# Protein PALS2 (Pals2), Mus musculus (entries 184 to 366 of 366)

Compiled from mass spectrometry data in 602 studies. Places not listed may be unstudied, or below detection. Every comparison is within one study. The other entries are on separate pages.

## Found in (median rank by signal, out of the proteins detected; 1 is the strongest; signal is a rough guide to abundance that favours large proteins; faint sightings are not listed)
• sperm	no. 1800 of 2700 (1 study)
• natural killer cells	no. 2400 of 4600 (2 studies, 2000 to 2900)
• tenocytes	no. 2800 of 6200 (1 study)
• BMA3.1A7 cells	no. 2700 of 5500 (1 study)
• small cell lung cancer cells	no. 2800 of 5700 (1 study)
• adipose tissue	no. 2900 of 6500 (1 study)
• muscle stem cells	no. 2800 of 5900 (2 studies, 2700 to 3000)
• forearm bone	no. 2900 of 6400 (1 study)
• retinal progenitor cells	no. 2500 of 4700 (1 study)
• cultured microglia	no. 3100 of 7000 (1 study)
• blastocyst	no. 2700 of 5200 (2 studies, 2100 to 3300)
• CD4+ T cells	no. 3100 of 7100 (6 studies, 3000 to 3600)
• submandibular gland	no. 2400 of 3900 (1 study)
• embryonic fibroblasts	no. 3100 of 6700 (13 studies, middle half 2400 to 3600)
• immortalized macrophages	no. 2700 of 4900 (1 study)
• C2C12 cells	no. 3000 of 6100 (2 studies, 2900 to 3100)
• large intestine	no. 3300 of 7300 (1 study)
• epididymal white adipose tissue	no. 2900 of 5500 (4 studies, 2700 to 4000)
• pelvis	no. 3200 of 6100 (1 study)
• Th2 cells	no. 3400 of 7200 (2 studies, 2700 to 4100)
• naive CD4+ T cells	no. 2700 of 4500 (1 study)
• muscle-tendon junction	no. 2400 of 3400 (1 study)
• sublingual gland	no. 2500 of 3900 (1 study)
• preMegE bone marrow progenitors	no. 2700 of 4200 (1 study)
• T cells	no. 3200 of 6100 (3 studies, 2500 to 3300)
• primary myoblasts	no. 2900 of 5000 (2 studies, 2700 to 3200)
• subcutaneous white adipose tissue	no. 3300 of 6100 (3 studies, 2900 to 3600)
• aorta	no. 2800 of 4600 (2 studies, 2700 to 3000)
• intestinal crypts	no. 2700 of 4100 (1 study)
• preCFU-E bone marrow progenitors	no. 2800 of 4400 (1 study)
• distal colon	no. 3300 of 6000 (1 study)
• peritoneal macrophages	no. 3500 of 6800 (1 study)
• bone marrow monocytes	no. 2800 of 4100 (1 study)
• small intestine epithelium	no. 3100 of 4900 (1 study)
• paw skin	no. 3700 of 6900 (2 studies, 3700 to 3800)
• proximal colon	no. 3500 of 5900 (1 study)
• spinal cord macrophages	no. 4100 of 8400 (1 study)
• lung	no. 4100 of 7900 (7 studies, 1400 to 4600)
• MEF cells	no. 3300 of 5100 (1 study)
• Hoxb8 progenitor cells	no. 3200 of 4800 (1 study)
• hippocampal graft (Homo sapiens with Mus musculus)	no. 4100 of 7600 (1 study)
• B cells	no. 3600 of 6000 (1 study)
• bone marrow	no. 4100 of 7600 (2 studies, 3200 to 5100)
• kidney glomerulus	no. 4600 of 8800 (1 study)
• stomach	no. 4300 of 7700 (3 studies, 2600 to 4600)
• gonadal adipose tissue	no. 3900 of 6400 (1 study)
• mast cells	no. 4000 of 6600 (1 study)
• glomeruli	no. 4900 of 9700 (1 study)
• ileum	no. 4000 of 6100 (1 study)
• mammary xenograft tumor (Homo sapiens with Mus musculus)	no. 4800 of 8100 (1 study)

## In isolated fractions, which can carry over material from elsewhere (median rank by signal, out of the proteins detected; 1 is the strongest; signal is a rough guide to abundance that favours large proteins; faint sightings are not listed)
• E0771 LM2 cells, plasma membrane	no. 210 of 3300 (1 study)
• cerebral cortex, synaptoneurosomes	no. 360 of 8600 (1 study)
• embryonic stem cells, cell surface	no. 130 of 1000 (1 study)
• sciatic nerve, myelin	no. 150 of 1000 (1 study)
• T-cell blasts, T-cell immunological synaptosomes	no. 290 of 3300 (1 study)
• splenic dendritic cells, plasma membrane	no. 220 of 1400 (1 study)
• brain, synaptic vesicles	no. 330 of 3100 (1 study)
• liver, extracellular matrix	no. 400 of 2800 (1 study)
• heart left ventricle, soluble fraction	no. 600 of 5500 (1 study)
• gastrocnemius muscle, soluble fraction	no. 540 of 4300 (1 study)
• brain, synaptoneurosomes	no. 540 of 4300 (1 study)
• striatum synaptosomes, synaptosomes	no. 420 of 2500 (1 study)
• brain, membranes	no. 630 of 3900 (3 studies, 460 to 920)
• retina outer nuclear layer, outer nuclear layer	no. 570 of 3200 (1 study)
• cerebral cortex, synaptosomes	no. 920 of 8100 (1 study)
• striatum, synaptosomes	no. 910 of 7800 (1 study)
• brain, extracellular vesicles	no. 570 of 2900 (2 studies, 380 to 760)
• hippocampus, P2 membrane fraction	no. 570 of 2900 (1 study)
• hippocampus, cytosol	no. 960 of 7800 (1 study)
• retina, membranes	no. 730 of 4200 (1 study)
• striatum, synaptic membranes	no. 590 of 2400 (1 study)
• heart, membranes	no. 860 of 4900 (1 study)
• spleen, integral membranes	no. 600 of 2200 (1 study)
• T-cell blasts, exosomes	no. 730 of 3100 (1 study)
• cerebral cortex, cytosol	no. 1200 of 8200 (1 study)
• inferior colliculus, synaptosome-enriched P2 fraction	no. 930 of 4700 (1 study)
• kidney, nuclear extract	no. 1200 of 7200 (1 study)
• hippocampus, synaptosomes	no. 910 of 4000 (4 studies, 520 to 980)
• brain, mitochondria	no. 810 of 3100 (1 study)
• cerebellum, synaptic membranes	no. 810 of 3000 (1 study)
• liver, cytoplasm	no. 1200 of 6600 (1 study)
• liver, nuclear extract	no. 1200 of 6500 (1 study)
• mesothelial cells, membranes	no. 1300 of 6000 (1 study)
• synaptosomes	no. 900 of 3000 (1 study)
• liver, post-nuclear supernatant	no. 1000 of 3800 (1 study)
• cortical neuron soma, soma	no. 1500 of 5800 (1 study)
• bone marrow, cytoplasm	no. 2200 of 8000 (1 study)
• bone marrow, membranes	no. 2400 of 8500 (1 study)

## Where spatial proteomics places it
• plasma membrane	E14TG2a cells

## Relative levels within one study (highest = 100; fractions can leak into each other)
• brain 100, kidney 65, liver 54
• brain 100, liver 53, spleen 36, kidney 35, down to lung 11
• sciatic nerve 100, dorsal spinal cord 99, dorsal root ganglion 46, paw skin 7
• fractions of 4T1 cells: small extracellular vesicles 100, blebbisomes 50, motile vesicles 50, large extracellular vesicles 31, down to 2800 g pellet 9

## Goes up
• LPS + IL-4 stimulation vs naive [primary B cells from mouse lymph nodes, activated in culture]: 2.3-fold (n=3)
• activated vs naive [primary B cells from mouse lymph nodes]: 3.1-fold (n=3)
• LPS and IL-4 (24 h) vs naive [CD19+ B cells sorted from lymph nodes of adult C57BL/6 mice]: 1.8-fold (n=3)
• anti-CD40 + IL-4 (40 h) vs naive [B cells purified from lymph nodes of adult C57BL/6 mice]: 1.7-fold (n=3)
• anti-IgM (40 h) vs naive [B cells purified from lymph nodes of adult C57BL/6 mice]: 2.4-fold (n=3)
• anti-IgM + anti-CD40 (40 h) vs naive [B cells purified from lymph nodes of adult C57BL/6 mice]: 2.4-fold (n=3)
• anti-IgM + anti-CD40 + IL-4 (40 h) vs naive [B cells purified from lymph nodes of adult C57BL/6 mice]: 2.6-fold (n=3)
• anti-IgM + IL-4 (40 h) vs naive [B cells purified from lymph nodes of adult C57BL/6 mice]: 2.3-fold (n=3)
• 4 weeks vs 1 week of age [brain of C57BL/6J mice]: 1.9-fold (n=9)
• CD3/CD28 stimulation for 48 h vs not stimulated, Foxk1 knockout [CD8+ T cells from wild-type mice]: 3.5-fold (n=4)
• day 3 vs day 0 of reprogramming, wild-type [mouse embryonic fibroblasts and early iPSC colonies during reprogramming with Yamanaka factors]: 1.9-fold (n=3)
• day 3 vs day 0 of reprogramming, CYLD-deficient [mouse embryonic fibroblasts and early iPSC colonies during reprogramming with Yamanaka factors]: 2.3-fold (n=3)
• LPS (6 h) vs untreated [immortalized mouse macrophages (wild type)]: 1.7-fold (n=3)
• 4 weeks vs 1 week of age [kidney of C57BL/6J mice]: 1.8-fold (n=10)
• MARCH1 overexpression vs control vector [cell-surface proteins captured from mouse M1 myeloid leukemia cells]: 1.9-fold (n=5)
• 4F mini-oocytes (day 21) vs in vivo fully grown oocytes [oocyte-like cells (mini-oocytes) induced in culture from mouse embryonic stem cells vs fully grown oocytes collected from ovaries of mice]: 2-fold (n=3)
• 8F mini-oocytes (day 21) vs in vivo fully grown oocytes [oocyte-like cells (mini-oocytes) induced in culture from mouse embryonic stem cells vs fully grown oocytes collected from ovaries of mice]: 1.8-fold (n=3)
• P0 vs E17 [neocortex lysate of CD-1 mice]: 1.8-fold (n=3)
• valinomycin with oleic acid vs valinomycin alone [mouse NIH-3T3 fibroblasts]: quantified only in Valinomycin + oleic acid (n=3)
• round spermatids vs late diplotene spermatocytes [sorted male germ cells from mouse testis]: 1.6-fold (n=3)
• 4 weeks vs 1 week of age [spleen of C57BL/6J mice]: 1.8-fold (n=10)

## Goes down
• Eif4a1 knockout vs wild type [splenic B cells from Cd23-cre mice activated for 24 h on CD40L-expressing feeder cells with IL-4]: 1.7-fold (n=3)
• Compound 27 Elovl1 inhibitor (5 days) vs vehicle [cytoplasmic fraction of bone marrow cells from INR leukemic mice co-cultured with bone marrow endothelial cells]: 1.7-fold (n=3)
• Compound 27 Elovl1 inhibitor (7 days) vs vehicle [membrane fraction of bone marrow cells from INR leukemic mice co-cultured with bone marrow endothelial cells]: 2.3-fold (n=3)
• aged vs postnatal day 25 [brain of mice]: 2.3-fold (n=3)
• Emc3 knockout vs floxed control [brown adipose tissue of mice]: 1.5-fold (n=3)
• wild-type C. rodentium-attached cells (6 dpi) vs uninfected [EpCAM+ colonic epithelial cells sorted from distal colon of C57BL/6 mice]: 2.1-fold (n=3)
• CRM12 C. rodentium-attached cells (6 dpi) vs uninfected [EpCAM+ colonic epithelial cells sorted from distal colon of C57BL/6 mice]: 2.2-fold (n=3)
• 24 h of epiblast-like cell induction vs untreated [mouse embryonic stem cells (E14TG2a) differentiated towards epiblast-like cells]: 1.6-fold (n=4)
• 48 h of epiblast-like cell induction vs untreated [mouse embryonic stem cells (E14TG2a) differentiated towards epiblast-like cells]: 1.9-fold (n=4)
• 72 h of epiblast-like cell induction vs untreated [mouse embryonic stem cells (E14TG2a) differentiated towards epiblast-like cells]: 2-fold (n=4)
• serum/LIF steady state vs 2iL ground state [mouse E14Tg2a embryonic stem cells]: 2.1-fold (n=3)
• 2iL to serum/LIF for 7 days vs 2iL [mouse E14Tg2a embryonic stem cells]: 1.6-fold (n=3)
• 72 h vs 0 h [mouse embryonic stem cell-derived gastruloids]: 1.6-fold (n=3)
• medium from Atg7 knockout adipocytes vs medium from wild type adipocytes, both on high-fat diet [medium conditioned for 24 h by gonadal white adipose tissue adipocytes from high-fat-diet-fed mice]: 1.6-fold (n=4)
• AAV wild-type Rbm20 vs PBS, in wild-type mice [hearts of mice]: 1.3-fold (n=4)
• Rbm20-R636Q homozygous (DCM) vs wild type, both given PBS [hearts of mice]: 1.4-fold (n=4)
• Rbm20 P635L knock-in vs wild type [NP-40 soluble fraction of left ventricles of 14-17 week old mice]: 1.4-fold (n=6)
• Pam3CSK4 (100 ng/mL, 6 h) vs untreated [immortalized bone-marrow-derived macrophages from mice]: 2.5-fold (n=3)
• extracellular Kdo2-lipid A (1 ng/mL, 24 h) vs untreated [immortalized bone-marrow-derived macrophages from mice]: 1.9-fold (n=3)
• transfected Kdo2-lipid A (1 ng/mL, 24 h) vs untreated [immortalized bone-marrow-derived macrophages from mice]: 2.1-fold (n=3)
• Pam3CSK4 priming then transfected Kdo2-lipid A vs untreated [immortalized bone-marrow-derived macrophages from mice]: 2.5-fold (n=3)
• Pam3CSK4 priming then transfected lipid IVa vs untreated [immortalized bone-marrow-derived macrophages from mice]: 1.7-fold (n=3)
• wild-type Citrobacter rodentium infection vs uninfected [intestinal epithelial cells isolated from the colon of mice]: 1.4-fold (n=2)
• differentiated enterocyte-like state (Wnt inhibition with IWP-2) vs crypt-like state (Wnt stimulation with CHIR99021) [mini-gut organoids grown from mouse Lgr5+ intestinal stem cells in Matrigel]: 1.9-fold (n=3)
• differentiated (Wnt inhibition, IWP-2) vs crypt-like (Wnt stimulation, CHIR99021) [mini-gut organoids grown in Matrigel from mouse Lgr5+ intestinal stem cells]: 1.9-fold (n=3)
• unilateral ureteral obstruction vs sham operation [kidney of adult mice]: 4.9-fold (n=5)
• Slc6a6 (TauT) knockout vs wild type [Lin-negative leukemia stem cells sorted from spleens of leukemic mice]: 1.6-fold (n=5)
• hepatocyte-specific Atg7 knockout vs control [cytoplasmic fraction of livers from 3-month-old C57BL/6 mice]: 1.6-fold
• hepatocyte Atg7 knockout with p62 S351A vs control [cytoplasmic fraction of livers from 3-month-old C57BL/6 mice]: 1.6-fold
• 450 mOsm/l medium vs 350 mOsm/l control, both at 37 °C [quiescent primary lung fibroblasts from mice, grown to confluence in culture]: 1.6-fold (n=2)
• 32 °C vs 37 °C, both in 350 mOsm/l medium [quiescent primary lung fibroblasts from mice, grown to confluence in culture]: 1.5-fold (n=2)
• osmotic stress (sucrose 450 mosm/L, 24 h) vs control medium, both Bpgm knockdown [mouse embryonic fibroblast (MEF) cells]: 1.8-fold (n=5)
• CpG vs mock [MutuDC dendritic cell line from mouse]: 1.6-fold (n=3)
• Pkp2 conditional knockout vs control [right ventricle of mice]: 1.3-fold (n=5)

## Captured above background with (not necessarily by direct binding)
• astrocyte TurboID pull-down vs tdTomato control pull-down, both PBS-injected [streptavidin pull-downs of biotinylated proteins from cortex of adult mice with astrocyte-specific AAV expression]: 2.6-fold (n=3)
• astrocyte TurboID pull-down vs tdTomato control pull-down, both LPS-injected [streptavidin pull-downs of biotinylated proteins from cortex of adult mice with astrocyte-specific AAV expression]: 3.9-fold (n=3)
• astrocyte TurboID endfoot pull-down vs tdTomato control pull-down, both LPS-injected [streptavidin pull-downs of biotinylated proteins from isolated cortical blood vessels of adult mice with astrocyte-specific AAV expression]: quantified only in TurboID LPS (n=3)
• CD5-OST pull-down vs wild-type control pull-down, anti-CD3 and anti-CD4 stimulation for 30 s [Strep-Tactin pull-downs from short-term expanded primary CD4+ T cells of mice]: quantified only in CD5 30 s (n=3)
• CD5-OST pull-down vs wild-type control pull-down, anti-CD3 and anti-CD4 stimulation for 300 s [Strep-Tactin pull-downs from short-term expanded primary CD4+ T cells of mice]: quantified only in CD5 300 s (n=3)
• CD5-OST pull-down vs wild-type control pull-down, pervanadate for 300 s [Strep-Tactin pull-downs from short-term expanded primary CD4+ T cells of mice]: quantified only in CD5 pervanadate (n=3)
• hydroxylamine-treated vs no-hydroxylamine control, untreated cells [acyl-biotin exchange pull-downs from immortalized mouse bone marrow-derived macrophages]: quantified only in untreated HA+ (n=3)
• hydroxylamine-treated vs no-hydroxylamine control, LPS-stimulated cells [acyl-biotin exchange pull-downs from immortalized mouse bone marrow-derived macrophages]: 29-fold (n=3)
• APEX2 labeling vs APEX2-negative control [streptavidin pull-downs from medial forebrain bundle of adult mice with APEX2 expressed in dopaminergic neurons]: quantified only in MFB APEX2 (n=4)
• neurofascin-155-TurboID proximity labelling vs no-TurboID control [streptavidin pull-downs from sternocleidomastoid muscle of biotin-injected mice]: quantified only in Nfasc-TurboID (n=2)
• Anxa1-Cre APEX2 pull-down vs Cre-negative control, Lrrk2 G2019S vehicle [streptavidin pull-downs of APEX2-biotinylated proteins from the substantia nigra pars compacta of adult mice with Anxa1-Cre-targeted dopamine neurons]: 7.3-fold (n=3)
• APEX2 labeling vs APEX2-negative control [streptavidin pull-downs from ventral midbrain of adult mice with APEX2 expressed in dopaminergic neurons]: 22-fold (n=4)

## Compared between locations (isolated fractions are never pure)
• MoVes vs small EVs [extracellular vesicles from mouse 4T1 breast cancer cells]: 1.8-fold lower (n=3)
• brain capillary fraction vs whole brain lysate [Mus musculus]: 4.1-fold lower (n=4)
• isolated brain endothelial cells vs full brain tissue [Mus musculus]: 10-fold lower (n=4)
• cerebellum vs hippocampus, males [Mus musculus synaptic membranes]: 1.7-fold higher (n=4)
• cTECs vs mTECs [Mus musculus]: 1.3-fold lower (n=3)
• distal vs proximal colon epithelium [Mus musculus]: 2.6-fold lower (n=4)
• dorsal spinal cord vs dorsal root ganglia [Mus musculus]: 2.2-fold higher (n=6)
• BFP-positive vs reporter-negative cells [FACS-sorted cells from mouse embryonic stem cell-derived gastruloids]: 1.8-fold higher (n=3)
• kidney vs brain [Mus musculus]: 1.5-fold lower (n=2)
• kidney vs brain [Mus musculus]: 1.4-fold lower (n=2)
• liver vs brain [Mus musculus]: 1.9-fold lower (n=2)
• liver vs brain [Mus musculus]: 1.6-fold lower (n=2)
• lung vs kidney [Mus musculus]: 2.1-fold lower (n=3)
• lung vs liver, ZT7 [Mus musculus nuclear extract]: 4.9-fold lower (n=3)
• lung vs liver, ZT10 [Mus musculus nuclear extract]: 5.2-fold lower (n=3)
• outer nuclear layer vs photoreceptor segments, in control mice [Mus musculus]: 17-fold higher (n=6)
• TIS vs parental cell lysate [Mus musculus T-cell blasts]: 28-fold higher (n=3)
• exosomes vs parental cell lysate [Mus musculus T-cell blasts]: 10-fold higher (n=3)
• TIS vs parental cell lysate [Mus musculus T-cell blasts]: 22-fold higher (n=3)
• exosomes vs parental cell lysate [Mus musculus T-cell blasts]: 8.6-fold higher (n=3)

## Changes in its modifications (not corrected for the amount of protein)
• S106 and/or S109 phosphorylation (Q9JLB0): Ybx1 shRNA knockdown vs non-targeting shRNA [mouse Ba/F3 pro-B cells expressing JAK2 V617F]: quantified only in Ybx1 knockdown (n=4)
• S110 phosphorylation (Q9JLB0): 4OHT induction of cRAF-ErT2 (2 h) vs non-induced, both with DMSO [Erk1-knockout, Erk2-null mouse embryonic stem cells expressing analogue-sensitive Erk2 Q103A and inducible cRAF-ErT2]: 1.8-fold higher (n=3)
• S110 phosphorylation (Q9JLB0): 1-NM-PP1 vs DMSO pretreatment, both with 4OHT induction [Erk1-knockout, Erk2-null mouse embryonic stem cells expressing analogue-sensitive Erk2 Q103A and inducible cRAF-ErT2]: 1.5-fold lower (n=3)